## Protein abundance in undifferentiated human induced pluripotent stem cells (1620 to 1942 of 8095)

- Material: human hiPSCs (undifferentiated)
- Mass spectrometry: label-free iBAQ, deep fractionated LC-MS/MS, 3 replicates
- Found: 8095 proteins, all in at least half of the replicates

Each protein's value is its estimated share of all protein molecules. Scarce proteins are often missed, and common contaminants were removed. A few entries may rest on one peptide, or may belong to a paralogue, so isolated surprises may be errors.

gene name	description	share (ppm)
RAE1	mRNA export factor RAE1	60
WDR75	WD repeat-containing protein 75	60
TES	Testin	60
INS-IGF2	Insulin, isoform 2	60
FAHD2A	Oxaloacetate tautomerase FAHD2A, mitochondrial	60
HRAS	GTPase HRas	60
CEBPZ	CCAAT/enhancer-binding protein zeta	60
LGALS1	Galectin-1	60
EXOSC6	Exosome complex component MTR3	60
TIA1	Cytotoxic granule associated RNA binding protein TIA1	60
SPCS2	Signal peptidase complex subunit 2	60
NAE1	NEDD8-activating enzyme E1 regulatory subunit	60
NLE1	Notchless protein homolog 1	60
GMPR2	GMP reductase 2	60
HERC4	Probable E3 ubiquitin-protein ligase HERC4	60
BAX	Apoptosis regulator BAX	60
EXOSC1	Exosome complex component CSL4	60
MYL9	Myosin regulatory light polypeptide 9	60
ACOT13	Acyl-coenzyme A thioesterase 13	60
APPL1	DCC-interacting protein 13-alpha	60
THUMPD1	THUMP domain-containing protein 1	60
PUS1	Pseudouridylate synthase 1 homolog	60
ZFYVE19	Abscission/NoCut checkpoint regulator	60
ATP2B1	Plasma membrane calcium-transporting ATPase 1	60
OXA1L	Mitochondrial inner membrane protein OXA1L	60
THUMPD3	tRNA (guanine(6)-N(2))-methyltransferase THUMP3	59
BYSL	Bystin	59
BLMH	Bleomycin hydrolase	59
CEP170	Centrosomal protein of 170 kDa	59
MAP4K4	Mitogen-activated protein kinase kinase kinase kinase 4	59
CDC123	Translation initiation factor eIF2 assembly protein	59
XAB2	Pre-mRNA-splicing factor SYF1	59
ZRANB2	Zinc finger Ran-binding domain-containing protein 2	59
UCHL5	Ubiquitin carboxyl-terminal hydrolase isozyme L5	59
SGPL1	Sphingosine-1-phosphate lyase 1	59
MRPL11	Large ribosomal subunit protein uL11m	59
LSR	Lipolysis-stimulated lipoprotein receptor	59
DNAJC9	DnaJ homolog subfamily C member 9	59
NDUFA10	NADH dehydrogenase [ubiquinone] 1 alpha subcomplex subunit 10, mitochondrial	59
NUDT21	Cleavage and polyadenylation specificity factor subunit 5	59
PFDN4	Prefoldin subunit 4	59
NUP35	Nucleoporin NUP35	59
NPM3	Nucleoplasmin-3	59
UBXN7	UBX domain-containing protein 7	59
HDGFL2	Hepatoma-derived growth factor-related protein 2	59
NPLOC4	Nuclear protein localization protein 4 homolog	59
KIF15	Kinesin-like protein KIF15	59
FAM136A	Protein FAM136A	59
TECR	Very-long-chain enoyl-CoA reductase	59
WDR43	WD repeat-containing protein 43	59
MOGS	Mannosyl-oligosaccharide glucosidase	59
NT5DC2	5'-nucleotidase domain-containing protein 2	59
ACTR1A	Alpha-centractin	58
AGO2	Protein argonaute-2	58
PCYOX1	Prenylcysteine oxidase 1	58
FSTL1	Follistatin-related protein 1	58
MESD	LRP chaperone MESD	58
SAP18	Histone deacetylase complex subunit SAP18	58
DNM2	Dynamin-2	58
MMP14	Matrix metalloproteinase-14	58
SUMO2	Small ubiquitin-related modifier 2	58
VPS26A	Vacuolar protein sorting-associated protein 26A	58
ARL2	ADP-ribosylation factor-like protein 2	58
EPHX1	Epoxide hydrolase 1	58
TIMM8B	Mitochondrial import inner membrane translocase subunit Tim8 B	58
MLH1	DNA mismatch repair protein Mlh1	58
WDR36	WD repeat-containing protein 36	58
MTPN	Myotrophin	58
SCP2	Sterol carrier protein 2	58
NPTN	Neuroplastin	58
QPRT	Nicotinate-nucleotide pyrophosphorylase [carboxylating]	58
THOC3	THO complex subunit 3	58
TELO2	Telomere length regulation protein TEL2 homolog	58
CMAS	N-acylneuraminate cytidylyltransferase	58
BACC1	BPTF-associated chromatin complex component 1	58
EPS15L1	Epidermal growth factor receptor substrate 15-like 1	58
DDX18	ATP-dependent RNA helicase DDX18	58
SKIC3	Superkiller complex protein 3	58
TM9SF4	Transmembrane 9 superfamily member 4	58
CEP131	Centrosomal protein of 131 kDa	58
VRK1	Serine/threonine-protein kinase VRK1	57
HBS1L	HBS1-like protein	57
PPP1R14B	Protein phosphatase 1 regulatory subunit 14B	57
EIF2AK2	Interferon-induced, double-stranded RNA-activated protein kinase	57
ATP6V0D1	V-type proton ATPase subunit d 1	57
GTF3C3	General transcription factor 3C polypeptide 3	57
DHCR7	7-dehydrocholesterol reductase	57
IDI1	Isopentenyl-diphosphate Delta-isomerase 1	57
TMEM43	Transmembrane protein 43	57
ARPP19	cAMP-regulated phosphoprotein 19	57
GPX8	Probable glutathione peroxidase 8	57
EHMT1	Histone-lysine N-methyltransferase EHMT1	57
TP53I3	Quinone oxidoreductase PIG3	57
UFL1	E3 UFM1-protein ligase 1	57
SNRPE	Small nuclear ribonucleoprotein E	57
CBL	E3 ubiquitin-protein ligase CBL	57
RPF2	Ribosome production factor 2 homolog	57
PTPN12	Tyrosine-protein phosphatase non-receptor type 12	57
NDUFS3	NADH dehydrogenase [ubiquinone] iron-sulfur protein 3, mitochondrial	57
NEK9	Serine/threonine-protein kinase Nek9	57
UCK2	Uridine-cytidine kinase 2	57
EHD1	EH domain-containing protein 1	57
MAP7	Ensconsin	56
SLC25A1	Tricarboxylate transport protein, mitochondrial	56
VPS4A	Vacuolar protein sorting-associated protein 4A	56
PSMD10	26S proteasome non-ATPase regulatory subunit 10	56
MCCC2	Methylcrotonoyl-CoA carboxylase beta chain, mitochondrial	56
CTPS2	CTP synthase 2	56
GSS	Glutathione synthetase	56
DDX27	Probable ATP-dependent RNA helicase DDX27	56
ENO2	Gamma-enolase	56
MAGOHB	Protein mago nashi homolog 2	56
LSM14A	Protein LSM14 homolog A	56
NCOA5	Nuclear receptor coactivator 5	56
SPARC	SPARC	56
NMT1	Glycylpeptide N-tetradecanoyltransferase 1	56
TBCE	Tubulin-specific chaperone E	56
F11R	Junctional adhesion molecule A	56
CCDC86	Coiled-coil domain-containing protein 86	56
PABPN1	Polyadenylate-binding protein 2	56
RAB6A	Ras-related protein Rab-6A	56
MRPL37	Large ribosomal subunit protein mL37	56
KIF20A	Kinesin-like protein KIF20A	56
NDUFB10	NADH dehydrogenase [ubiquinone] 1 beta subcomplex subunit 10	56
UBXN1	UBX domain-containing protein 1	56
NSDHL	Sterol-4-alpha-carboxylate 3-dehydrogenase, decarboxylating	56
UTP18	U3 small nucleolar RNA-associated protein 18 homolog	55
RAB3GAP1	Rab3 GTPase-activating protein catalytic subunit	55
COA7	Cytochrome c oxidase assembly factor 7	55
MYO18A	Unconventional myosin-XVIIIa	55
YTHDC2	3'-5' RNA helicase YTHDC2	55
ACVR1B	Activin receptor type-1B	55
TRRAP	Transformation/transcription domain-associated protein	55
CPVL	Probable serine carboxypeptidase CPVL	55
EPB41	Protein 4.1	55
LRPAP1	Alpha-2-macroglobulin receptor-associated protein	55
PHACTR4	Phosphatase and actin regulator 4	55
STRN3	Striatin-3	55
SUCLG1	Succinate--CoA ligase [ADP/GDP-forming] subunit alpha, mitochondrial	55
HTATSF1	17S U2 SnRNP complex component HTATSF1	55
DNAJB11	DnaJ homolog subfamily B member 11	55
POLR2H	DNA-directed RNA polymerases I, II, and III subunit RPABC3	55
ATP13A1	Endoplasmic reticulum transmembrane helix translocase	55
EPPK1	Epiplakin	55
UBE4B	Ubiquitin conjugation factor E4 B	54
TUBB6	Tubulin beta-6 chain	54
MAN2A1	Alpha-mannosidase 2	54
SEC16A	Protein transport protein Sec16A	54
CPD	Carboxypeptidase D	54
TUBG1	Tubulin gamma-1 chain	54
CD9	CD9 antigen	54
TMA7	Translation machinery-associated protein 7	54
EDF1	Endothelial differentiation-related factor 1	54
SEC24C	Protein transport protein Sec24C	54
RSU1	Ras suppressor protein 1	54
APP	Amyloid-beta precursor protein	54
RCOR2	REST corepressor 2	54
TATDN1	Deoxyribonuclease TATDN1	54
TSC2	Tuberin	54
AAMP	Angio-associated migratory cell protein	54
CHCHD2	Coiled-coil-helix-coiled-coil-helix domain-containing protein 2	54
DPF2	Zinc finger protein ubi-d4	53
VIL1	Villin-1	53
RCL1	RNA 3'-terminal phosphate cyclase-like protein	53
CUL2	Cullin-2	53
REXO2	Oligoribonuclease, mitochondrial	53
LARS2	Leucine--tRNA ligase, mitochondrial	53
TUT4	Terminal uridylyltransferase 4	53
HM13	Signal peptide peptidase	53
HTT	Huntingtin	53
PRKAR2A	cAMP-dependent protein kinase type II-alpha regulatory subunit	53
PML	Protein PML	53
CSTF2	Cleavage stimulation factor subunit 2	53
MIA3	Transport and Golgi organization protein 1 homolog	53
BCAM	Basal cell adhesion molecule	53
MRPS27	Small ribosomal subunit protein mS27	53
CSK	Tyrosine-protein kinase CSK	53
SNRPC	U1 small nuclear ribonucleoprotein C	53
PRIM2	DNA primase large subunit	53
MYEF2	Myelin expression factor 2	53
PPIL3	Peptidyl-prolyl cis-trans isomerase-like 3	53
ZC3H15	Zinc finger CCCH domain-containing protein 15	53
TNIK	TRAF2 and NCK-interacting protein kinase	53
ACAD9	Complex I assembly factor ACAD9, mitochondrial	52
SERPINB9	Serpin B9	52
NDUFS2	NADH dehydrogenase [ubiquinone] iron-sulfur protein 2, mitochondrial	52
PEX19	Peroxisomal biogenesis factor 19	52
RSF1	Remodeling and spacing factor 1	52
SCO1	Protein SCO1 homolog, mitochondrial	52
BLVRA	Biliverdin reductase A	52
NUP37	Nucleoporin Nup37	52
PIN1	Peptidyl-prolyl cis-trans isomerase NIMA-interacting 1	52
CNPY3	Protein canopy homolog 3	52
TRMT112	Multifunctional methyltransferase subunit TRM112-like protein	52
BUB1B	Mitotic checkpoint serine/threonine-protein kinase BUB1 beta	52
NDUFA4	Cytochrome c oxidase subunit NDUFA4	52
MTA3	Metastasis-associated protein MTA3	52
CIT	Citron Rho-interacting kinase	52
OSBP	Oxysterol-binding protein 1	52
AP1M2	AP-1 complex subunit mu-2	52
RPRD1A	Regulation of nuclear pre-mRNA domain-containing protein 1A	52
STRN	Striatin	52
TMEM97	Sigma intracellular receptor 2	52
TRIP13	Pachytene checkpoint protein 2 homolog	52
TTC4	Tetratricopeptide repeat protein 4	52
RNF214	RING finger protein 214	52
BIRC6	Dual E2 ubiquitin-conjugating enzyme/E3 ubiquitin-protein ligase BIRC6	52
ZCCHC3	Zinc finger CCHC domain-containing protein 3	51
ROCK2	Rho-associated protein kinase 2	51
MYCBP	c-Myc-binding protein	51
GRWD1	Glutamate-rich WD repeat-containing protein 1	51
PDE12	2',5'-phosphodiesterase 12	51
GNL1	Guanine nucleotide-binding protein-like 1	51
SMAP	Small acidic protein	51
CZIB	CXXC motif containing zinc binding protein	51
NOL11	Nucleolar protein 11	51
MTX1	Metaxin-1	51
SNAP23	Synaptosomal-associated protein 23	51
DCPS	m7GpppX diphosphatase	51
PPP1R7	Protein phosphatase 1 regulatory subunit 7	51
PSMG2	Proteasome assembly chaperone 2	51
GNAS	Guanine nucleotide-binding protein G(s) subunit alpha isoforms XLas	51
KIFBP	KIF-binding protein	51
USP48	Ubiquitin carboxyl-terminal hydrolase 48	51
SKIC8	Superkiller complex protein 8	51
S100A13	Protein S100-A13	51
USP24	Ubiquitin carboxyl-terminal hydrolase 24	51
UBE3A	Ubiquitin-protein ligase E3A	50
EMG1	Ribosomal RNA small subunit methyltransferase NEP1	50
TRIR	Telomerase RNA component interacting RNase	50
DCUN1D5	DCN1-like protein 5	50
EHD4	EH domain-containing protein 4	50
PRIM1	DNA primase small subunit	50
CROCC	Rootletin	50
COPS8	COP9 signalosome complex subunit 8	50
ATF7IP	Activating transcription factor 7-interacting protein 1	50
AAAS	Aladin	50
ERCC6L	DNA excision repair protein ERCC-6-like	50
ZMYM4	Zinc finger MYM-type protein 4	50
YME1L1	ATP-dependent zinc metalloprotease YME1L1	50
STT3B	Dolichyl-diphosphooligosaccharide--protein glycosyltransferase subunit STT3B	50
MRPS31	Small ribosomal subunit protein mS31	50
IWS1	Protein IWS1 homolog	50
XRCC1	DNA repair protein XRCC1	50
SMYD5	Protein-lysine N-trimethyltransferase SMYD5	50
CKMT1A	Creatine kinase U-type, mitochondrial	50
EEF1E1	Eukaryotic translation elongation factor 1 epsilon-1	50
ARID2	AT-rich interactive domain-containing protein 2	50
NAA25	N-alpha-acetyltransferase 25, NatB auxiliary subunit	49
DAP3	Small ribosomal subunit protein mS29	49
DICER1	Endoribonuclease Dicer	49
ESRP1	Epithelial splicing regulatory protein 1	49
GTF2F1	General transcription factor IIF subunit 1	49
HMOX1	Heme oxygenase 1	49
NNT	NAD(P) transhydrogenase, mitochondrial	49
SF3A2	Splicing factor 3A subunit 2	49
ZNF281	Zinc finger protein 281	49
COPZ1	Coatomer subunit zeta-1	49
DCTPP1	dCTP pyrophosphatase 1	49
ABCF3	ATP-binding cassette sub-family F member 3	49
KIF22	Kinesin-like protein KIF22	49
PAF1	RNA polymerase II-associated factor 1 homolog	49
CYFIP1	Cytoplasmic FMR1-interacting protein 1	49
ETFA	Electron transfer flavoprotein subunit alpha, mitochondrial	49
COPS5	COP9 signalosome complex subunit 5	49
HEXB	Beta-hexosaminidase subunit beta	49
BCR	Breakpoint cluster region protein	49
SCAF8	SR-related and CTD-associated factor 8	49
BUD31	Protein BUD31 homolog	49
SBDS	Ribosome maturation protein SBDS	49
PRMT3	Protein arginine N-methyltransferase 3	49
CASK	Peripheral plasma membrane protein CASK	49
RBM22	Pre-mRNA-splicing factor RBM22	48
SH3GLB2	Endophilin-B2	48
RAB34	Ras-related protein Rab-34	48
CHML	Rab proteins geranylgeranyltransferase component A 2	48
NDUFA9	NADH dehydrogenase [ubiquinone] 1 alpha subcomplex subunit 9, mitochondrial	48
GNB2	Guanine nucleotide-binding protein G(I)/G(S)/G(T) subunit beta-2	48
HMBS	Porphobilinogen deaminase	48
PDCL3	Phosducin-like protein 3	48
RANBP3	Ran-binding protein 3	48
MTCH1	Mitochondrial carrier homolog 1	48
CUL4A	Cullin-4A	48
PIK3C2A	Phosphatidylinositol 4-phosphate 3-kinase C2 domain-containing subunit alpha	48
UFD1	Ubiquitin recognition factor in ER-associated degradation protein 1	48
PTPRJ	Receptor-type tyrosine-protein phosphatase eta	48
AHCTF1	Protein ELYS	48
LSM14B	Protein LSM14 homolog B	48
ELP3	Elongator complex protein 3	48
SAMM50	Sorting and assembly machinery component 50 homolog	48
UFC1	Ubiquitin-fold modifier-conjugating enzyme 1	48
NACC1	Nucleus accumbens-associated protein 1	48
RAB5C	Ras-related protein Rab-5C	48
AP3D1	AP-3 complex subunit delta-1	48
PRPSAP2	Phosphoribosyl pyrophosphate synthase-associated protein 2	48
NMD3	60S ribosomal export protein NMD3	48
ACADVL	Very long-chain specific acyl-CoA dehydrogenase, mitochondrial	48
COL18A1	Collagen alpha-1(XVIII) chain	48
PRKRA	Interferon-inducible double-stranded RNA-dependent protein kinase activator A	48
UBE2V2	Ubiquitin-conjugating enzyme E2 variant 2	47
MRPL1	Large ribosomal subunit protein uL1m	47
ORC2	Origin recognition complex subunit 2	47
UTP6	U3 small nucleolar RNA-associated protein 6 homolog	47
PFKL	ATP-dependent 6-phosphofructokinase, liver type	47
ALDH3A2	Aldehyde dehydrogenase family 3 member A2	47
KIF21A	Kinesin-like protein KIF21A	47
FAM162A	Protein FAM162A	47
RBPJ	Recombining binding protein suppressor of hairless	47
MAP1LC3B2	Microtubule-associated protein 1 light chain 3 beta 2	47
LANCL1	Glutathione S-transferase LANCL1	47
NDC1	Nucleoporin NDC1	47
BTAF1	TATA-binding protein-associated factor 172	47
UBE2G1	Ubiquitin-conjugating enzyme E2 G1	47
UTP15	U3 small nucleolar RNA-associated protein 15 homolog	47
DENR	Density-regulated protein	47
DDX41	Probable ATP-dependent RNA helicase DDX41	47
RPS6KA1	Ribosomal protein S6 kinase alpha-1	47
PTPRF	Receptor-type tyrosine-protein phosphatase F	47
RBM8A	RNA-binding protein 8A	47
ATP1B1	Sodium/potassium-transporting ATPase subunit beta-1	47
NQO1	NAD(P)H dehydrogenase [quinone] 1	47
RHEB	GTP-binding protein Rheb	46
TPPP	Tubulin polymerization-promoting protein	46